Rattus norvegicus Mrpl15, Large ribosomal subunit protein uL15m

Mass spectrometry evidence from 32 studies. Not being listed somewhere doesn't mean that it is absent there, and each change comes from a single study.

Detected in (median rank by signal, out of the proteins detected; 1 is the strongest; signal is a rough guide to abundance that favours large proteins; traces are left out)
INS-1 cells  #1300 of 5000 (1 study)
kidney tubules  #1400 of 5900 (1 study)
heart  #1300 of 4600 (5 studies, 980 to 2100)
left ventricle  #1500 of 5400 (1 study)
kidney  #1700 of 7300 (3 studies, 1500 to 2600)
right ventricle  #1600 of 5300 (1 study)
heart left ventricle  #1300 of 3400 (3 studies, 950 to 1400)
atrial cardiomyocytes  #1600 of 4400 (1 study)
INS-1E cells  #2600 of 10000 (1 study)
right atrium  #2000 of 5700 (1 study)
R28 cells  #1800 of 4200 (1 study)
left atrium  #2100 of 5600 (1 study)
cortical neurons  #2000 of 4700 (1 study)
primitive heart tube  #2500 of 7100 (1 study)
heart primordium  #2600 of 7200 (1 study)
glomerulus  #2500 of 6200 (1 study)
cardiomyocytes  #2300 of 5500 (1 study)
Sertoli cells  #2100 of 4400 (1 study)
skeletal muscle  #1900 of 3400 (1 study)
NR8383 cells  #2600 of 6000 (1 study)
liver  #2300 of 4600 (3 studies, 460 to 2700)
testis  #2600 of 5600 (1 study)
spermatocytes  #2300 of 4300 (1 study)
spermatids  #2400 of 4200 (1 study)
cultured neuronal cells  #3000 of 6300 (1 study)
frontal cortex  #2900 of 5800 (2 studies, 2700 to 3100)
bone marrow mesenchymal stromal cells  #3600 of 7300 (1 study)
neurointermediate lobe of pituitary  #3700 of 7400 (2 studies, 3400 to 3900)
hippocampus  #4100 of 8500 (2 studies, 3500 to 4700)

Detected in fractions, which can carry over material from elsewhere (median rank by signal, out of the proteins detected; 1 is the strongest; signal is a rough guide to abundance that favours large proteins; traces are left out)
INS-1E cells, membranes  #1600 of 9300 (1 study)
INS-1E cells, nucleus  #2200 of 9300 (1 study)
frontal cortex, synaptosomes  #2000 of 6700 (1 study)

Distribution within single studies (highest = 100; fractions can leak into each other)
kidney 100, skeletal muscle 71, testis 53, lung 22

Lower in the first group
Tbx18 transduction vs GFP transduction — neonatal rat ventricular myocytes in culture — 1.4x (n=5)

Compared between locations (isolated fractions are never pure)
membrane fraction vs total lysate — Rattus norvegicus INS-1E cells — 1.5x higher (n=3)
left atrium vs left ventricle — heart tissue of rats — 1.8x lower (n=3)
lung vs kidney — Rattus norvegicus — 4.4x lower (n=4)
right atrium vs right ventricle — heart tissue of rats — 1.6x lower (n=3)
testis vs kidney — Rattus norvegicus — 1.8x lower (n=4)